Metabolites identified in pooled tissues of sweet osmanthus (Osmanthus fragrans)

Sweet osmanthus is an evergreen shrub of the olive family that is grown in East Asia for its strongly scented flowers. Extracts from several of its tissues were combined and analysed by liquid chromatography with tandem mass spectrometry. Compounds were named by matching their fragment spectra against reference libraries, so the list is a qualitative inventory, not a measure of amounts.

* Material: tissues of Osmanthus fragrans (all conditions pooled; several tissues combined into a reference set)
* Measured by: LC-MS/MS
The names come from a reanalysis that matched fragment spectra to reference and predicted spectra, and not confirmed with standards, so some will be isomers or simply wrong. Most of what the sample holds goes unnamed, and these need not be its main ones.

* 2-Isopropylmalic acid
* 4-Guanidinobutanoic acid
* 4-p-Coumaroylquinic acid
* 5'-Deoxy-5'-(methylsulfinyl)adenosine
* 5'-Methylthioadenosine
* Azelaic acid
* Caffeoylquinic acid
* Chlorogenic acid
* Choline
* Citric acid
* Coniferyl aldehyde
* Dihydroactinidiolide
* Feruloyl malate
* Feruloylagmatine
* Glycerophosphocholine
* Guanosine
* Isoscoparin
* Jasmonic acid
* Loliolide
* Malic acid
* N-Acetylglutamic acid
* N-Acetylphenylalanine
* N6-Succinyladenosine
* N6-Threonylcarbamoyladenosine
* Nicotinamide riboside
* Pantothenic acid
* Phenylalanine
* Phenylethanolamine
* Phosphocholine
* Quinic acid
* Sinapic acid
* Threonic acid
* Tryptophan

Many of the identified compounds belong to the phenylpropanoid pathway, including chlorogenic acid and other hydroxycinnamoyl quinic acid esters, feruloyl malate, sinapic acid and coniferyl aldehyde, a lignin precursor. Dihydroactinidiolide and loliolide are breakdown products of carotenoids, a class of compounds known to contribute to osmanthus fragrance. Because the tissues were pooled, the list cannot say which organ any compound comes from.